RILPL1 – Rab interacting lysosomal protein like 1, Chlorocebus sabaeus

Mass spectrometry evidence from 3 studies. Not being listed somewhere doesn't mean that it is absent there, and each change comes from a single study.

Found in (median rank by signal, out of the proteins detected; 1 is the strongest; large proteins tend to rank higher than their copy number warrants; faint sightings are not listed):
- COS-7 cells | no. 2500 of 7900 (1 study)
- Vero E6 cells | no. 2600 of 5100 (2 studies, 2100 to 3100)
- Vero E6 cells (Chlorocebus sabaeus with Severe acute respiratory syndrome coronavirus 2) | no. 2800 of 5200 (2 studies, 2800 to 2900)